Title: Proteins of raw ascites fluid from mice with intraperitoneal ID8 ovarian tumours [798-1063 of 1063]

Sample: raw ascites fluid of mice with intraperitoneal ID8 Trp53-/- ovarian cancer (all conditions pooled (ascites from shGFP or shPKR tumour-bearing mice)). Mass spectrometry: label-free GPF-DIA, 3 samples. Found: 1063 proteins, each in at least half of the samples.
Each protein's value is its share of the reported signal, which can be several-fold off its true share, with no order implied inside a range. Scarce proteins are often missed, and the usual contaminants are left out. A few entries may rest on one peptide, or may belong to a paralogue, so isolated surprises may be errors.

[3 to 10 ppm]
  Acly
  Aco1
  Adamtsl2
  Adgrf5
  Adh1
  Adrm1
  Adsl
  Agrn
  Ahcyl1
  Akr1b8
  Ap2a2
  Apeh
  Api5
  App
  Arcn1
  Arpc3
  Atp6ap1
  Atxn2l
  B3GNT2
  B4gat1
  Birc6
  Cadm4
  Capn1
  Cbr1
  Cct2
  Cct3
  Cct5
  Cd248
  Cd74
  Cdh11
  Cdk9
  Cdv3
  Cgref1
  Ckm
  Clca3a1
  Col14a1
  Col5a2
  Comp
  Copb2
  Copg1
  Cops7a
  Coro1c
  Crip2
  Csf1
  Csrp1
  Ctla2a
  Dars1
  Dcps
  Dhrs11
  Dhx15
  Dmkn
  Dnmt1
  Dspp
  Dync1h1
  Ehd4
  Eif2s3x
  Eif3a
  Eif4a3
  Eif4b
  Eif5
  Eif6
  Eln
  Epb41
  Epb41l2
  Eprs1
  Fap
  Fgl1
  Fh
  Fkbp4
  Fmod
  Fn3krp
  Fus
  G6pdx
  Galk1
  Gata2/Gata3/Gata4/…
  Gclc
  Get3
  Gnai2
  Gnpda1
  Grhpr
  Gsta4
  Hbb-y
  Hmcn1
  Hnrnpf
  Hspa1b
  Iars1
  Idh2
  Ifi204
  Igfbp7
  Iglc3
  Ilf2
  Ilkap
  Impa1
  Ipo5
  Isoc1
  Itm2b
  Kif5b
  Kpna2
  L1cam
  Lamb1
  Lasp1
  Lgi2
  Lgmn
  Lsm8
  Lta4h
  Map4
  Marcksl1
  Mat2a
  Mcm6
  Mertk
  Mfge8
  Mgp
  Mif
  Mmrn2
  Mybbp1a
  Myg1
  Myl12b
  Mylk
  Naca
  Nap1l1
  Nasp
  Nectin1
  Nedd8
  Nherf1
  Nrp1
  Nsfl1c
  Ola1
  Olfm1
  Oplah
  Osmr
  Ovgp1
  P01669 – Ig kappa chain V-III region PC 7769
  P01746 – Ig heavy chain V region 93G7
  Pa2g4
  Pafah1b2
  Papln
  Pdia2
  Pdia6
  Pecam1
  Pfas
  Pgm2
  Pgm2l1
  Pgp
  Pld4
  Plin3
  Ppp1ca
  Ppp1r13b
  Ppp3ca
  Prdx3
  Prdx5
  Prep
  Prmt1
  Prnp
  Psmc1
  Psmc2
  Psmc3
  Psmd3
  Ptbp1
  Ptprs
  Pxdn
  Q3UST5 – UPF0764 protein C16orf89 homolog
  Qsox2
  Rab14
  Rab35
  Rab6a
  Rab8b
  Rad23b
  Rangap1
  Rars1
  Rcn3
  Rhog
  Rpl27a
  Rps20
  Rps4x
  Rpsa
  Ruvbl2
  Ryr1
  S100a4
  Samhd1
  Sar1b
  Sarnp
  Sec23a
  Septin11
  Serbp1
  Serpine1
  Set
  Sf3b3
  Sh3bgrl
  Sptb
  Srl
  Srm
  Sumo2
  Tars1
  Tcp1
  Tgfb1
  Tkfc
  Tnpo1
  Tpm1
  Tpt1
  Ttll12
  Tubb1
  Txndc5
  U2surp
  Uba2
  Ywhab
  Zg16
  Zyx

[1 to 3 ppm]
  Abcb5
  Ap2m1
  Atf6b
  Cd55
  Cfap54
  Coro7
  Ctsa
  Ctso
  Cul1
  Ecm2
  Efnb2
  Eif3l
  Fam3c
  Fscn1
  Gbp2
  Ghrhr
  Glod4
  Gmppb
  Hagh
  Hcfc1
  Hk1
  Hmgb2
  Ldlr
  Lgals3
  Lman1
  Man2a2
  Mtpn
  Myrf
  Naxe
  Ngp
  Oxsr1
  Pfkl
  Pkdcc
  Plaa
  Pmel
  Psme3
  Rala
  Rigi
  Rpl29
  Rps14
  Rps23
  Sae1
  Smchd1
  Tgfbr3
  Tgoln1
  Tmpo
  Tra2b
  Tsn
  Tubb2b
  Tubb6
  Twf1
  Uap1l1
  Vasp
  Vwa5a
  Wnt6
  Ybx1

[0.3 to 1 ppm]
  Cast
  Pdcd6
  Pex19